**Serum fatty acids and bile acids in male athletes immediately after a race walk compared with before**

Serum was drawn from male student race walkers after an overnight fast and again right after a race-walking session. Free fatty acids and bile acids were measured by targeted reversed-phase tandem mass spectrometry. Endurance exercise stimulates release of fatty acids from adipose stores to fuel muscle.

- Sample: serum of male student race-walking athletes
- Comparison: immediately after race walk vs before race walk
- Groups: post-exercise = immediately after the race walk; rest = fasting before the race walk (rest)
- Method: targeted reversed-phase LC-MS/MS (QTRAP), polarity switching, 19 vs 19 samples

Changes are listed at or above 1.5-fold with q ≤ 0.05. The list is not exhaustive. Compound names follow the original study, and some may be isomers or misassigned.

Of 81 compounds compared, 35 were higher and 2 lower in “post-exercise” than in “rest”.

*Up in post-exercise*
11-Eicosenoic acid: 4.3x, 19/19 agree; Palmitoleic acid: 4x, 19/19 agree; Vaccenic acid: 3.8x, 18/19 agree; Phytanic acid: 3.7x, 19/19 agree; Oleic acid: 3.7x, 19/19 agree; Rumenic acid: 3.3x, 19/19 agree; Erucic acid: 3.3x, 19/19 agree; cis-Nonadecenoic acid: 3.1x, 19/19 agree; FA 20:2: 3x, 19/19 agree; FA 22:2: 3x, 19/19 agree; Stearic acid: 3x, 19/19 agree; Linoleic acid: 3x, 19/19 agree; Myristoleic acid: 2.7x, 18/19 agree; gamma-Linolenic acid: 2.7x, 19/19 agree; alpha-Linolenic acid: 2.6x, 19/19 agree; Stearidonic acid: 2.6x, 19/19 agree; Palmitic acid: 2.5x, 19/19 agree; Myristic acid: 2.4x, 18/19 agree; Heptadecanoic acid: 2.4x, 19/19 agree; Arachidic acid: 2.4x, 19/19 agree; 3-Hydroxydecanoic acid: 2.3x, 17/19 agree; Nonadecanoic acid: 2.2x, 19/19 agree; FA 22:3: 2.2x, 19/19 agree; Docosapentaenoic acid: 2.1x, 19/19 agree; cis-5-Tetradecenoic acid: 2.1x, 19/19 agree; FA 20:3: 2x, 19/19 agree; 9-Decenoic acid: 2x, 19/19 agree; Lauric acid: 2x, 19/19 agree.
Dihomo-gamma-linolenic acid: 1.9x, 19/19 agree; Adrenic acid: 1.8x, 19/19 agree; trans-2-Decenoic acid: 1.8x, 16/19 agree; Pentadecanoic acid: 1.7x, 19/19 agree; 3-Hydroxymyristic acid: 1.7x, 19/19 agree; Behenic acid: 1.6x, 18/19 agree; Nervonic acid: 1.6x, 19/19 agree.

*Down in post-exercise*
Chenodeoxycholic acid: 2.3x, 14/19 agree; Glycolithocholic acid: 2.2x, 15/19 agree.

Free fatty acids across a wide range of chain lengths and saturation rise together, consistent with exercise-induced lipolysis in adipose tissue. Two bile acids, chenodeoxycholic and glycolithocholic acid, are lower after the walk.